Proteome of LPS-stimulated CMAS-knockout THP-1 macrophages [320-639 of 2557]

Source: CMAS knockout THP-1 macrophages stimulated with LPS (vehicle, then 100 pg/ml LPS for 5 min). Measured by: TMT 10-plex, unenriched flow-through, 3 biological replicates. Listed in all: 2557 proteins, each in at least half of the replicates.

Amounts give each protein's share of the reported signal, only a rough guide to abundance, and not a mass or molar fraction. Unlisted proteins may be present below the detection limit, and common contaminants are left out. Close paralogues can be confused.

RPL10: 0.063%; MYO1F: 0.063%; EIF2S2: 0.063%; RARS1: 0.063%; RHOA: 0.062%; KARS1: 0.062%; HM13: 0.062%; PSMB10: 0.061%; COPG1: 0.061%; PLEK: 0.061%; ANXA4: 0.061%; SNRPB2: 0.06%; RPL21: 0.06%; RPL32: 0.06%; TUBB: 0.059%; RPL27: 0.059%; TBCA: 0.059%; ANP32B: 0.059%; EDF1: 0.059%; RPL23A: 0.059%; HNRNPAB: 0.059%; CORO1B: 0.058%; ATP5F1E/ATP5F1EP2: 0.058%; EIF3A: 0.058%; BZW1: 0.058%.
RPL9: 0.058%; RER1: 0.057%; VDAC3: 0.057%; DDX3X: 0.057%; PNP: 0.057%; ERP29: 0.056%; CTSD: 0.056%; PACSIN2: 0.056%; SUB1: 0.056%; HSPA1B/HSPA1A: 0.056%; RPL34: 0.056%; GNAI2/GNAI1: 0.056%; APEX1: 0.055%; PYGL: 0.055%; PDCD6IP: 0.055%; EEF1D: 0.054%; PSMA3: 0.054%; PRDX4: 0.054%; PPP2R2A: 0.054%; PCBP2: 0.053%; ILF2: 0.053%; IDH1: 0.053%; HSPH1: 0.053%; ACADM: 0.053%; RPS17: 0.053%.
GNB1: 0.053%; RPSA: 0.052%; SNRPD2: 0.052%; DDX1: 0.052%; NSF: 0.052%; NPC2: 0.052%; RAB1B: 0.052%; IMMT: 0.052%; ATP6V1B2: 0.051%; DDB1: 0.051%; SPCS2: 0.051%; ST13/ST13P5/ST13P4: 0.051%; SF3B2: 0.05%; TARS1: 0.05%; STT3A: 0.05%; EIF2S1: 0.05%; ATIC: 0.05%; RPL29: 0.05%; HDGF: 0.05%; CDC42: 0.049%; PSMA4: 0.049%; SET: 0.049%; RPL30: 0.049%; MCM5: 0.049%; UGGT1: 0.049%.
PSMC1: 0.048%; STK10: 0.048%; ATAD3A: 0.048%; RAP1B/RAP1BL: 0.048%; SLC25A1: 0.048%; WARS1: 0.048%; RPS21: 0.048%; THRAP3: 0.048%; TWF2: 0.048%; CHI3L1: 0.048%; CSE1L: 0.047%; PTMA: 0.047%; RAB2A: 0.047%; RAB11B: 0.047%; PSMD11: 0.047%; HADH: 0.047%; SNRNP200: 0.047%; DARS1: 0.046%; RPL14: 0.046%; PSMA2: 0.046%; ARF1/ARF3: 0.046%; RAB7A: 0.045%; CAB39: 0.045%; GPX1: 0.045%; FDPS: 0.045%.
UBAP2L: 0.045%; NARS1: 0.045%; IMPDH2: 0.045%; PCM1: 0.045%; NAPRT: 0.044%; RPS14: 0.044%; SNX2: 0.044%; CAPRIN1: 0.043%; ATP5PO: 0.043%; LBR: 0.043%; AK2: 0.043%; PRMT1: 0.043%; PPP1CA: 0.042%; DOCK10: 0.042%; G3BP1: 0.042%; RPL37A: 0.042%; ARPC5: 0.041%; RUVBL1: 0.041%; PSMC6: 0.041%; ESD: 0.041%; PSMD2: 0.041%; ERP44: 0.041%; YWHAH: 0.041%; SLC25A5: 0.04%; ATP5PD: 0.04%.
TRA2B: 0.04%; INPP5D: 0.04%; AP1B1: 0.04%; KYNU: 0.04%; UBE2V1: 0.04%; SRSF2: 0.04%; PCBP1: 0.04%; IARS2: 0.039%; TMED2: 0.039%; IARS1: 0.039%; PSMD4: 0.039%; PPIH: 0.039%; DLD: 0.039%; CNBP: 0.039%; TXNRD1: 0.039%; PHGDH: 0.039%; TOP1: 0.039%; LRRC59: 0.039%; HMGB3: 0.039%; PSMC3: 0.038%; ACADVL: 0.038%; CHMP4B: 0.038%; SUPT16H: 0.038%; LARS1: 0.038%; DECR1: 0.038%.
UBE2L3: 0.038%; RPN2: 0.038%; DDX5: 0.038%; SSRP1: 0.038%; ADAR: 0.037%; MCM2: 0.037%; RPL36A: 0.037%; RPL27A: 0.037%; USO1: 0.037%; SLC16A3: 0.037%; ANXA11: 0.037%; RBM3: 0.037%; SEC61A1/SEC61A2: 0.037%; ATP5PB: 0.037%; CTSL: 0.037%; SRPRA: 0.037%; RANBP1: 0.037%; MPRIP: 0.037%; TMED10: 0.037%; PSMD3: 0.037%; CAND1: 0.037%; MAT2A: 0.036%; LONP1: 0.036%; MYDGF: 0.036%; PSMA6: 0.036%.
GART: 0.036%; SRSF3: 0.036%; PSMA7: 0.036%; KHDRBS1: 0.036%; ABCE1: 0.036%; GARS1: 0.035%; HDAC1: 0.035%; UGP2: 0.035%; SF1: 0.035%; ARHGAP1: 0.035%; CSTB: 0.035%; USP7: 0.035%; GCN1: 0.035%; S100A9: 0.035%; SF3B1: 0.035%; GMFG: 0.034%; MCM7: 0.034%; TPP1: 0.034%; ASS1: 0.034%; PSMB1: 0.034%; PABPC1/PABPC3: 0.034%; RAC2: 0.034%; NSUN2: 0.034%; DDX39A: 0.034%; XPO1: 0.034%.
SUMO2: 0.034%; ESYT1: 0.033%; RPL23: 0.033%; RHOG: 0.033%; RTN4: 0.033%; SNRPN/SNRPB: 0.033%; ITGB5: 0.033%; YWHAB: 0.033%; AHSA1: 0.033%; VAV1: 0.033%; LGALS9: 0.033%; MAN2B1: 0.033%; DNAJC8: 0.033%; PSMD1: 0.032%; EIF4E: 0.032%; EFTUD2: 0.032%; PCNA: 0.032%; RPL38: 0.032%; FKBP3: 0.032%; SAFB: 0.032%; STAT1: 0.032%; SRP68: 0.032%; RAB5C: 0.032%; CSDE1: 0.032%; CAPN2: 0.032%.
RAB13: 0.032%; RALY: 0.031%; PSMC5: 0.031%; ATP5F1C: 0.031%; GLUD1: 0.031%; DBNL: 0.031%; CCAR2: 0.031%; PAK2: 0.031%; TPP2: 0.031%; ARHGEF1: 0.031%; MICAL1: 0.03%; SF3A2: 0.03%; TPD52L2: 0.03%; PFKL: 0.03%; FUBP1: 0.03%; PREP: 0.03%; SRM: 0.03%; RSL1D1: 0.03%; CRIP1: 0.03%; SRP14: 0.03%; SPTBN4: 0.029%; DDT/DDTL: 0.029%; RECQL5: 0.029%; ITGAX: 0.029%; NQO1: 0.029%.
HNRNPR: 0.029%; NAA15: 0.029%; CNPY3: 0.029%; NNT: 0.029%; HLA-A: 0.029%; NUDC: 0.029%; CS: 0.029%; SRSF7: 0.029%; RPL17: 0.029%; PEBP1: 0.028%; GRB2: 0.028%; FARSB: 0.028%; RBM14: 0.028%; FAH: 0.028%; SEPTIN7: 0.028%; KCTD12: 0.028%; PRPF8: 0.028%; PUF60: 0.028%; QPRT: 0.028%; POR: 0.028%; ETFB: 0.028%; SH3BGRL3: 0.027%; UQCRC1: 0.027%; RAB14: 0.027%; TMA7: 0.027%.
CAPN1: 0.027%; CHCHD3: 0.027%; VCL: 0.027%; SSBP1: 0.027%; ETFA: 0.027%; PSMC4: 0.027%; DHX15: 0.027%; CNDP2: 0.027%; PSMB8: 0.027%; EIF4H: 0.027%; NAP1L1: 0.027%; TNPO1: 0.027%; SERPINH1: 0.027%; CKAP4: 0.026%; GMPS: 0.026%; PHB1: 0.026%; SNRNP70: 0.026%; U2AF2: 0.026%; ATL3: 0.026%; PHB2: 0.026%; BSG: 0.026%; CMPK1: 0.026%; SEC22B: 0.026%; DPP7: 0.026%; RPL18: 0.026%.
TSPO: 0.026%; PSMD12: 0.026%; LUC7L2: 0.026%; RELA: 0.026%; LMAN1: 0.026%; CYCS: 0.026%; PSMD7: 0.025%; SARS1: 0.025%; DEK: 0.025%; TCIRG1: 0.025%; RPS27: 0.025%; AIMP1: 0.025%; UBA2: 0.025%; INTS7: 0.025%; CYB5R3: 0.025%; TOR1AIP1: 0.025%; ANP32E: 0.025%; SNU13: 0.025%; ACSL4: 0.025%; SF3A3: 0.025%.